Protein content of resting mouse splenic B cells (1 to 541 of 6496)

B cells were purified from the spleens of adult C57BL/6J mice by magnetic removal of other cell types and rested for an hour in culture medium without any stimulus. These quiescent naive B cells are the starting point from which activation by signals such as bacterial lipopolysaccharide drives growth and division.

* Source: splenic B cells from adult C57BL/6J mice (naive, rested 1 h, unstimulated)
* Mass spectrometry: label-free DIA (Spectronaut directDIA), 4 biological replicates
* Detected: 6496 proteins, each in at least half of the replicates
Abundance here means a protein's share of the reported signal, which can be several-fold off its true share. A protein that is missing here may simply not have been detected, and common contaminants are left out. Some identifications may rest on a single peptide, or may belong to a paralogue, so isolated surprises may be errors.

rank	gene	abundance (%)	found_in
1	H4c1	6.2	4/4
2	Actb	4.9	4/4
3	H2bc7/H2bc12	3.8	4/4
4	H2ac20/Hist2h2aa1	3.7	4/4
5	H1-3	3.3	4/4
6	H3c1	1.8	4/4
7	H1-5	1	4/4
8	H1-4	0.84	4/4
9	Myh9	0.81	4/4
10	Lcp1	0.76	4/4
11	Lmnb1	0.66	4/4
12	Coro1a	0.63	4/4
13	H1-2	0.6	4/4
14	Eef1a1	0.47	4/4
15	Hnrnpa2b1	0.47	4/4
16	Rps27a	0.46	4/4
17	Hnrnpu	0.4	4/4
18	Ncl	0.4	4/4
19	Vim	0.39	4/4
20	Gapdh	0.39	4/4
21	Hsp90ab1	0.38	4/4
22	Hspa8	0.37	4/4
23	Cfl1	0.35	4/4
24	Atp5f1a	0.35	4/4
25	Hnrnpm	0.34	4/4
26	Pfn1	0.33	4/4
27	Atp5f1b	0.32	4/4
28	Hnrnpk	0.32	4/4
29	Tkt	0.31	4/4
30	Ppia	0.31	4/4
31	Hnrnpa3	0.3	4/4
32	Tuba1b	0.29	4/4
33	Slc25a5	0.29	4/4
34	Hspa5	0.28	4/4
35	Msn	0.28	4/4
36	Eno1	0.28	4/4
37	H1-1	0.28	4/4
38	Samhd1	0.28	4/4
39	Mdh1	0.27	4/4
40	Eef2	0.27	4/4
41	Macroh2a1	0.27	4/4
42	Hspd1	0.26	4/4
43	Flna	0.26	4/4
44	Hmgb2	0.26	4/4
45	Hmgb1	0.26	4/4
46	Iqgap1	0.25	4/4
47	Pdia3	0.25	4/4
48	Cltc	0.24	4/4
49	Hsp90b1	0.24	4/4
50	Pkm	0.24	4/4
51	Parp1	0.21	4/4
52	Serpinb1a	0.21	4/4
53	Mdh2	0.21	4/4
54	Calr	0.2	4/4
55	Sfpq	0.19	4/4
56	Ptpn6	0.19	4/4
57	Ywhaz	0.18	4/4
58	Taldo1	0.18	4/4
59	Vcp	0.17	4/4
60	Npm1	0.17	4/4
61	Tln1	0.17	4/4
62	Tmpo	0.17	4/4
63	Rps3	0.17	4/4
64	Aldoa	0.17	4/4
65	Arhgdib	0.17	4/4
66	Uba1	0.16	4/4
67	Rdx	0.16	4/4
68	Ywhab	0.16	4/4
69	Anxa6	0.16	4/4
70	Cap1	0.16	4/4
71	Hnrnpl	0.16	4/4
72	Sptbn1	0.15	4/4
73	Supt16h	0.15	4/4
74	Sptan1	0.15	4/4
75	Prpf8	0.15	4/4
76	Pdia4	0.15	4/4
77	Ahcy	0.15	4/4
78	Arhgdia	0.15	4/4
79	Ddx5	0.15	4/4
80	Tubb4b	0.15	4/4
81	Lsp1	0.15	4/4
82	Pyhin1	0.14	4/4
83	Actr3	0.14	4/4
84	Dhx9	0.14	4/4
85	Ldha	0.14	4/4
86	Ran	0.14	4/4
87	Ddx39a	0.14	4/4
88	Ddx17	0.14	4/4
89	Ptprc	0.14	4/4
90	Aldh2	0.14	4/4
91	Nono	0.14	4/4
92	Snrnp200	0.13	4/4
93	Tpm3	0.13	4/4
94	Lbr	0.13	4/4
95	Aco2	0.13	4/4
96	Hnrnpd	0.13	4/4
97	Got2	0.13	4/4
98	Prdx1	0.13	4/4
99	Anp32a	0.13	4/4
100	Pml	0.13	4/4
101	Hnrnpc	0.13	4/4
102	Arpc2	0.13	4/4
103	Pgk1	0.12	4/4
104	Atp2a3	0.12	4/4
105	Sub1	0.12	4/4
106	Nme2	0.12	4/4
107	Top2b	0.12	4/4
108	Vars1	0.12	4/4
109	Esyt1	0.12	4/4
110	Rps4x	0.12	4/4
111	Rac1	0.12	4/4
112	Ddx21	0.12	4/4
113	Cd74	0.12	4/4
114	Actr2	0.12	4/4
115	Rcc2	0.12	4/4
116	Pcbp2	0.12	4/4
117	Hp1bp3	0.12	4/4
118	Gdi2	0.12	4/4
119	Hnrnpul2	0.12	4/4
120	Cotl1	0.11	4/4
121	Capg	0.11	4/4
122	Hnrnpf	0.11	4/4
123	Capzb	0.11	4/4
124	Mthfd1l	0.11	4/4
125	Nop56	0.11	4/4
126	Glud1	0.11	4/4
127	Akr1b1	0.11	4/4
128	Rpl4	0.11	4/4
129	Hnrnpa1	0.11	4/4
130	Hsp90aa1	0.11	4/4
131	Swap70	0.11	4/4
132	Numa1	0.1	4/4
133	Dync1h1	0.1	4/4
134	Fbl	0.1	4/4
135	Cs	0.1	4/4
136	Hspa9	0.1	4/4
137	Rpl7	0.1	4/4
138	Eftud2	0.1	4/4
139	Rack1	0.1	4/4
140	Lmnb2	0.099	4/4
141	Dock2	0.099	4/4
142	Mybbp1a	0.097	4/4
143	Pcbp1	0.097	4/4
144	Wdr1	0.096	4/4
145	Cct4	0.096	4/4
146	Asap2	0.095	3/4
147	Ptbp1	0.095	4/4
148	Srsf1	0.095	4/4
149	Arpc1b	0.095	4/4
150	H2-Ab1	0.094	4/4
151	Tufm	0.093	4/4
152	Hadha	0.093	4/4
153	Hcls1	0.093	4/4
154	Tardbp	0.093	4/4
155	Eif4a3	0.092	4/4
156	Rplp0	0.092	4/4
157	Rpl6	0.091	4/4
158	Rps3a	0.091	4/4
159	Rps2	0.091	4/4
160	Sf3b3	0.091	4/4
161	Arf1	0.09	4/4
162	Phb2	0.09	4/4
163	Cct3	0.09	4/4
164	Stip1	0.089	4/4
165	Hspa4	0.089	4/4
166	Eif4a2	0.088	4/4
167	Cct8	0.087	4/4
168	Nop58	0.086	4/4
169	Tpi1	0.086	4/4
170	Q80X32	0.086	4/4
171	Gimap4	0.085	4/4
172	Set	0.085	4/4
173	P4hb	0.084	4/4
174	Sf3b1	0.084	4/4
175	Hnrnph1	0.083	4/4
176	Rpn1	0.083	4/4
177	Slc25a3	0.083	4/4
178	Ppib	0.081	4/4
179	Rpl7a	0.08	4/4
180	Ssb	0.08	4/4
181	Rbmx	0.08	4/4
182	H2az1/H2az2	0.08	4/4
183	Trim28	0.079	4/4
184	Cct2	0.079	4/4
185	Canx	0.079	4/4
186	Cbx3	0.078	4/4
187	Smchd1	0.078	4/4
188	Acsf2	0.077	4/4
189	Rpl3	0.077	4/4
190	Dhx15	0.076	4/4
191	Apex1	0.076	4/4
192	Ywhae	0.076	4/4
193	Rps8	0.075	4/4
194	Smarca5	0.075	4/4
195	Il16	0.074	4/4
196	Sf3b2	0.074	4/4
197	Khsrp	0.074	4/4
198	Hnrnpr	0.074	4/4
199	Rab7a	0.074	4/4
200	Snx5	0.073	4/4
201	Uqcrc2	0.073	4/4
202	Snx2	0.073	4/4
203	Capza1	0.072	4/4
204	Rps9	0.072	4/4
205	Arpc4	0.072	4/4
206	Sarnp	0.072	4/4
207	Plcg2	0.071	4/4
208	Dek	0.071	4/4
209	Phb1	0.071	4/4
210	Clic1	0.071	4/4
211	Trap1	0.07	4/4
212	Alyref	0.07	4/4
213	Fermt3	0.07	4/4
214	Psme1	0.07	4/4
215	H2ax	0.069	4/4
216	Ezr	0.069	4/4
217	Matr3	0.069	4/4
218	Atic	0.069	4/4
219	Smc3	0.069	4/4
220	Fubp1	0.068	4/4
221	Vdac2	0.068	4/4
222	Eif5a	0.067	4/4
223	Tcof1	0.066	4/4
224	Ms4a1	0.066	4/4
225	Smc1a	0.066	4/4
226	Prpf19	0.065	4/4
227	Rps13	0.065	4/4
228	Rpl30	0.065	4/4
229	Hcfc1	0.065	4/4
230	Gsn	0.065	4/4
231	Fh	0.065	4/4
232	Inpp5d	0.064	4/4
233	Pde2a	0.064	4/4
234	Uqcrc1	0.064	4/4
235	Snrpd3	0.064	4/4
236	Rps25	0.063	4/4
237	Pa2g4	0.063	4/4
238	Cct5	0.063	4/4
239	Lrpprc	0.063	4/4
240	Uggt1	0.063	4/4
241	Rac2	0.062	4/4
242	H2-D1	0.062	4/4
243	Snrpd2	0.062	4/4
244	Eef1g	0.061	4/4
245	Tcp1	0.061	4/4
246	Lta4h	0.061	4/4
247	Anp32b	0.061	4/4
248	Tagln2	0.061	4/4
249	Ddx3x	0.06	4/4
250	Hspe1	0.06	4/4
251	Gnai2	0.06	4/4
252	Csk	0.06	4/4
253	Serbp1	0.059	4/4
254	Srrt	0.059	4/4
255	Myl12b	0.059	4/4
256	Ddb1	0.059	4/4
257	Srsf2	0.059	4/4
258	Actg1	0.058	4/4
259	Ppp2r1a	0.058	4/4
260	Syk	0.058	4/4
261	Sp100	0.058	4/4
262	Rpl10a	0.058	4/4
263	Rps20	0.058	4/4
264	Actn4	0.058	4/4
265	Rbm14	0.057	4/4
266	Rpl23a	0.057	4/4
267	Rps11	0.057	4/4
268	Acly	0.057	4/4
269	Acin1	0.057	4/4
270	Cct7	0.057	4/4
271	Rpl18	0.057	4/4
272	Myo1g	0.057	4/4
273	Gpd1l	0.057	4/4
274	Rps18	0.056	4/4
275	Fmnl1	0.056	4/4
276	Ganab	0.056	4/4
277	Dars1	0.056	4/4
278	Ephx1	0.056	4/4
279	Rpl13a	0.055	4/4
280	Ruvbl2	0.055	4/4
281	Raly	0.055	4/4
282	Dkc1	0.055	4/4
283	Cct6a	0.055	4/4
284	Ilf3	0.055	4/4
285	Dnajc9	0.054	4/4
286	Etfa	0.054	4/4
287	Mtco2	0.054	4/4
288	Rhoa	0.054	4/4
289	Tpr	0.054	4/4
290	Plec	0.054	4/4
291	Rpl5	0.054	4/4
292	Psma6	0.054	4/4
293	Arhgef1	0.054	4/4
294	Immt	0.053	4/4
295	Tpm4	0.053	4/4
296	Rap1a	0.052	4/4
297	Sf3a1	0.052	4/4
298	Cnp	0.052	4/4
299	Macf1	0.052	4/4
300	Arpc3	0.052	4/4
301	Rpl12	0.052	4/4
302	Psma7	0.052	4/4
303	Rpl8	0.052	4/4
304	U2af2	0.052	4/4
305	Rpl14	0.051	4/4
306	Rps6	0.051	4/4
307	Rpl27	0.051	4/4
308	Ruvbl1	0.051	4/4
309	Cox4i1	0.051	4/4
310	Ogdh	0.051	4/4
311	Pabpc1	0.05	4/4
312	Rps16	0.05	4/4
313	Gpi	0.05	4/4
314	Hadhb	0.05	4/4
315	Wdfy4	0.05	4/4
316	Sdha	0.05	4/4
317	Kpnb1	0.05	4/4
318	Hmga1	0.05	4/4
319	Atp5f1c	0.05	4/4
320	Tapbp	0.05	4/4
321	Elavl1	0.05	4/4
322	Park7	0.05	4/4
323	Rpl23	0.049	4/4
324	Ranbp2	0.049	4/4
325	Cse1l	0.049	4/4
326	Hdgf	0.049	4/4
327	Rpn2	0.049	4/4
328	Mndal	0.049	4/4
329	Ptk2b	0.049	4/4
330	Pds5a	0.049	4/4
331	Hnrnpab	0.049	4/4
332	Cand1	0.049	4/4
333	Thrap3	0.049	4/4
334	Hyou1	0.048	4/4
335	Atp5pd	0.048	4/4
336	Dock8	0.048	4/4
337	Rab11b	0.048	4/4
338	Acadl	0.048	4/4
339	Api5	0.048	4/4
340	Snrpb	0.048	4/4
341	Sod1	0.047	4/4
342	Eif3a	0.047	4/4
343	Nup210	0.047	4/4
344	Acat1	0.046	4/4
345	Dbnl	0.046	4/4
346	Tcea1	0.046	4/4
347	Itpr3	0.046	4/4
348	Cybc1	0.046	4/4
349	Rbm25	0.046	4/4
350	Chd4	0.045	4/4
351	Top1	0.045	4/4
352	Ubtf	0.045	4/4
353	Etfb	0.045	4/4
354	Rpl31	0.045	4/4
355	Snd1	0.045	4/4
356	Pds5b	0.045	4/4
357	Polr2a	0.045	4/4
358	Eif4a1	0.045	4/4
359	Rpl13	0.045	4/4
360	Copa	0.044	4/4
361	Uba2	0.044	4/4
362	Eml4	0.044	4/4
363	Phgdh	0.044	4/4
364	Pgd	0.044	4/4
365	Rps14	0.043	4/4
366	Pgam1	0.043	4/4
367	Pdia6	0.043	4/4
368	Slc25a12	0.043	4/4
369	Ndufs1	0.043	4/4
370	Sh3kbp1	0.043	4/4
371	Slc25a4	0.043	4/4
372	Hnrnpul1	0.043	4/4
373	Prdx2	0.042	4/4
374	Rpl11	0.042	4/4
375	Vdac1	0.042	4/4
376	Dcps	0.042	4/4
377	Cdc42	0.042	4/4
378	Arhgap45	0.042	4/4
379	Nsf	0.042	4/4
380	Vdac3	0.042	4/4
381	Rpl27a	0.042	4/4
382	Srsf7	0.042	4/4
383	Dpysl2	0.041	4/4
384	Smarca4	0.041	4/4
385	Pdhb	0.041	4/4
386	Rps5	0.041	4/4
387	Ddx1	0.041	4/4
388	Impa1	0.04	4/4
389	Rps19	0.04	4/4
390	Cdc5l	0.04	4/4
391	Myo1c	0.04	4/4
392	Tap1	0.04	4/4
393	Ap1b1	0.04	4/4
394	Rps7	0.04	4/4
395	Psma1	0.04	4/4
396	Snrpa	0.04	4/4
397	Eprs1	0.04	4/4
398	Tubb5	0.04	4/4
399	Rpl17	0.039	4/4
400	Stat1	0.039	4/4
401	Psme2	0.039	4/4
402	Bub3	0.039	4/4
403	Baz1b	0.039	4/4
404	Usp7	0.039	4/4
405	Shmt2	0.039	4/4
406	Rpl35a	0.038	4/4
407	Ddx39b	0.038	4/4
408	Elmo1	0.038	4/4
409	Actn1	0.038	4/4
410	Acaa2	0.038	4/4
411	Cyb5r3	0.038	4/4
412	Erp29	0.038	4/4
413	Cyrib	0.038	4/4
414	Supt5h	0.038	4/4
415	Ywhaq	0.038	4/4
416	Gpd2	0.038	4/4
417	Ddx46	0.037	4/4
418	Xrn2	0.037	4/4
419	Capza2	0.037	4/4
420	Snu13	0.037	4/4
421	Rpsa	0.037	4/4
422	Ptbp3	0.037	4/4
423	Sun2	0.037	4/4
424	Rcc1	0.037	4/4
425	Ssrp1	0.037	4/4
426	Atp5po	0.037	4/4
427	Usp5	0.036	4/4
428	Psma4	0.036	4/4
429	Sp110	0.036	4/4
430	Bin1	0.036	4/4
431	Srsf3	0.036	4/4
432	Rbbp4	0.036	4/4
433	H2-K1	0.036	4/4
434	Xpo1	0.036	4/4
435	Psmd2	0.036	4/4
436	Tcerg1	0.036	4/4
437	Taf15	0.036	4/4
438	Eif2s1	0.036	4/4
439	Snrnp70	0.036	4/4
440	Mthfd1	0.035	4/4
441	Ccar2	0.035	4/4
442	Lasp1	0.035	4/4
443	Sart3	0.035	4/4
444	Grb2	0.035	4/4
445	Mecp2	0.035	4/4
446	Bank1	0.035	4/4
447	Pygb	0.034	4/4
448	Slc25a11	0.034	4/4
449	Ncf1	0.034	4/4
450	Tap2	0.034	4/4
451	Atp5pb	0.034	4/4
452	Ddost	0.034	4/4
453	Prkcb	0.034	4/4
454	Psmd3	0.034	4/4
455	Rnf213	0.034	4/4
456	Psip1	0.034	4/4
457	Gnb2	0.034	4/4
458	Hnrnpa0	0.034	4/4
459	Snrpa1	0.034	4/4
460	Mta2	0.034	4/4
461	Rab8a	0.034	4/4
462	Prmt1	0.033	4/4
463	Gcn1	0.033	4/4
464	Srrm2	0.033	4/4
465	St13	0.033	4/4
466	Rps15a	0.033	4/4
467	Smarcc2	0.033	4/4
468	Eci1	0.033	4/4
469	Arhgap25	0.033	4/4
470	Dnm2	0.033	4/4
471	Idh2	0.033	4/4
472	Ppp1cc	0.033	4/4
473	Sucla2	0.033	4/4
474	Nsfl1c	0.032	4/4
475	Dlat	0.032	4/4
476	Sumo3	0.032	4/4
477	Trnt1	0.032	4/4
478	Polr2b	0.032	4/4
479	Pebp1	0.032	4/4
480	Rpl18a	0.032	4/4
481	Rpl22	0.032	4/4
482	Fasn	0.032	4/4
483	Psmd11	0.032	4/4
484	Eef1d	0.032	4/4
485	Ywhah	0.031	4/4
486	Tor1aip1	0.031	4/4
487	Dnajc8	0.031	4/4
488	Adh5	0.031	4/4
489	Pfas	0.031	4/4
490	Add3	0.031	4/4
491	Rpl26	0.031	4/4
492	Rab14	0.031	4/4
493	Rps17	0.031	4/4
494	Son	0.031	4/4
495	Rtcb	0.031	4/4
496	Psmc2	0.031	4/4
497	Sbds	0.031	4/4
498	Ikzf3	0.031	4/4
499	Pdha1	0.031	4/4
500	Hdac1	0.031	4/4
501	Cad	0.031	4/4
502	Aldh9a1	0.031	4/4
503	Raver1	0.031	4/4
504	Psma3	0.031	4/4
505	Add1	0.03	4/4
506	Kctd12	0.03	4/4
507	Cat	0.03	4/4
508	Ewsr1	0.03	4/4
509	Arpc5	0.03	4/4
510	Vrk1	0.03	4/4
511	Sf3a3	0.03	4/4
512	Blvrb	0.03	4/4
513	Pnp	0.03	4/4
514	Rpa1	0.03	4/4
515	Psmb1	0.03	4/4
516	Rps12	0.03	4/4
517	Mcm3	0.03	4/4
518	Cd22	0.03	4/4
519	Fkbp4	0.03	4/4
520	Rpl36	0.03	4/4
521	Rars1	0.03	4/4
522	Coro7	0.03	4/4
523	Prpf6	0.03	4/4
524	Ublcp1	0.03	4/4
525	Anxa5	0.03	4/4
526	Syncrip	0.029	4/4
527	Puf60	0.029	4/4
528	Hk1	0.029	4/4
529	Khdrbs1	0.029	4/4
530	Eif3c	0.029	4/4
531	Dld	0.029	4/4
532	Prdx6	0.029	4/4
533	Pak2	0.029	4/4
534	Copb1	0.029	4/4
535	Farsb	0.029	4/4
536	Pold1	0.029	4/4
537	Safb2	0.029	4/4
538	Pdcd6ip	0.029	4/4
539	Dis3	0.029	4/4
540	Eif3b	0.029	4/4
541	H2-Aa	0.028	4/4

Histones, including linker histone H1 variants, rank highest alongside cytoplasmic actin, as expected for small resting lymphocytes with a large nucleus and little cytoplasm. The leukocyte cytoskeletal proteins plastin-2 and coronin-1A, together with myosin-9, sit among the most abundant non-nuclear proteins, along with glycolytic enzymes and chaperones.